# Cer 18:0;O3/16:0

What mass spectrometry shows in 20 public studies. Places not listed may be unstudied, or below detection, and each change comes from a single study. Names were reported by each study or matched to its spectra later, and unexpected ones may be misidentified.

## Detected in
• blood serum (Mus musculus) [3 studies]
• ear skin (Mus musculus) [2 studies]
• colon contents (Mus musculus) [2 studies]
• cecal contents (Mus musculus) [2 studies]
• edible part (Allium cepa) [1 study]
• MDCK cells (Canis lupus familiaris) [1 study]
• edible part (Capsicum annuum) [1 study]
• skeletal muscle (Danio rerio) [1 study]
• edible part (Daucus carota) [1 study]
• edible part (Fragaria x ananassa) [1 study]
• bone (Homo sapiens) [1 study]
• A375 cells (Homo sapiens) [1 study]
• MIA PaCa-2 cells (Homo sapiens) [1 study]
• edible part (Lactuca sativa) [1 study]
• leaf (Lactuca sativa) [1 study]
• kidney (Mus musculus) [1 study]
• small intestine (Mus musculus) [1 study]
• epididymal adipose tissue (Mus musculus) [1 study]
• colon mucosa (Mus musculus) [1 study]
• stomach contents (Mus musculus) [1 study]
• proximal small intestine contents (Mus musculus) [1 study]
• mid small intestine contents (Mus musculus) [1 study]
• distal small intestine contents (Mus musculus) [1 study]
• liver (Mus musculus) [1 study]
• liver tumor (Mus musculus) [1 study]
• bone marrow-derived macrophages (Mus musculus) [1 study]
• edible part (Ocimum basilicum) [1 study]
• leaf (Ocimum basilicum) [1 study]
• blood plasma (Rattus norvegicus) [1 study]
• cultured cells (Trypanosoma brucei brucei) [1 study]
• edible part (Zea mays) [1 study]
• feces (microbial community with Homo sapiens) [1 study]

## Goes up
• lauric acid-rich diet vs normal chow, both with vehicle — plasma of female mice with experimental autoimmune encephalomyelitis — 2.8-fold (n=9)
• offspring high-fat diet vs control diet, mothers on control diet — serum of adult male C57BL/6J mice — 2.7-fold (n=7)
• STZ plus high-fat diet (STAM) vs control at 4 weeks of age — serum of male C57BL/6 STAM-model mice at 4 weeks of age — 1.7-fold (n=5)
• STZ plus high-fat diet (STAM) vs control at 7 weeks of age — serum of male C57BL/6 STAM-model mice at 7 weeks of age — 2.9-fold (n=5)
• skeletonised bone after 219-872 days outdoors vs fresh bone before placement — anterior midshaft tibial cortical bone of human female body donors — 24-fold (n=4)
• hippuric acid pre-treatment vs none, both stimulated with LPS plus IFNγ — bone marrow-derived macrophages from mice — 1.6-fold (n=4)
• week 4 vs week 1 after diagnosis — stool of people with primary Clostridioides difficile infection — 2-fold (n=36)

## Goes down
• LPS plus IFNγ vs untreated — bone marrow-derived macrophages from mice — 4.1-fold (n=4)
• Spade vs wild type at 8 weeks — ear skin of mice at 8 weeks of age — 1.6-fold (n=4)
• Spade vs wild type at 10 weeks — ear skin of mice at 10 weeks of age — 2.7-fold (n=3)